# PA4738 (UPF0337 protein PA4738), Pseudomonas aeruginosa [Q9HV61]

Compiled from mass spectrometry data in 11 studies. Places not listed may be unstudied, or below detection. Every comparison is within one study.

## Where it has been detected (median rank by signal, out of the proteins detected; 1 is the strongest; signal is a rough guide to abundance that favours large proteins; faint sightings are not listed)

- cultured cells: #580 of 2800 (7 studies, 100 to 2500)
- cultured cells (Pseudomonas aeruginosa with Pseudomonas phage phiKZ): #680 of 2700 (1 study)

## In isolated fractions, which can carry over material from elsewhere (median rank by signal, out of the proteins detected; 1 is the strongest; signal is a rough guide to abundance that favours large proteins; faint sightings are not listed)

- cultured cells, soluble fraction: #100 of 2200 (1 study)
- cultured cells, membranes: #610 of 3600 (1 study)

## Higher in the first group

- Pseudomonas aeruginosa clinical isolate LESB58 grown in cation-adjusted Mueller-Hinton broth; hydrogen peroxide (2 h) vs untreated 2 h control: 2.2x (n=4)
- Pseudomonas aeruginosa clinical isolate LESlike1 grown in cation-adjusted Mueller-Hinton broth; hydrogen peroxide (2 h) vs untreated 2 h control: 1.7x (n=4)
- Pseudomonas aeruginosa PAO1 cells; 10 µM D3 vs DMSO: 2.5x (n=4)

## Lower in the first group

- Pseudomonas aeruginosa clinical isolate LESB58 grown in cation-adjusted Mueller-Hinton broth; carbenicillin (4 h) vs untreated 4 h control: 2.1x (n=4)
- Pseudomonas aeruginosa clinical isolate LESB58 grown in cation-adjusted Mueller-Hinton broth; piperacillin (4 h) vs untreated 4 h control: 2.3x (n=4)
- Pseudomonas aeruginosa cultured in LB medium to early stationary phase; oxaborole-resistant mutant 5 vs wild type: 3.5x (n=4)
- Pseudomonas aeruginosa cultured in LB medium to early stationary phase; oxaborole-resistant mutant 7 vs wild type: 3.2x (n=4)
- Pseudomonas aeruginosa cultured in LB medium to early stationary phase; oxaborole-resistant mutant 10 vs wild type: 6x (n=4)
- Pseudomonas aeruginosa cultured in LB medium to early stationary phase; oxaborole-resistant mutant 11 vs wild type: 8.2x (n=4)

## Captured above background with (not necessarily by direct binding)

- probe-labelled, biotin-enriched proteins from Pseudomonas aeruginosa PAO1 cells; heme probe IW02 vs DMSO: 3.8x (n=4)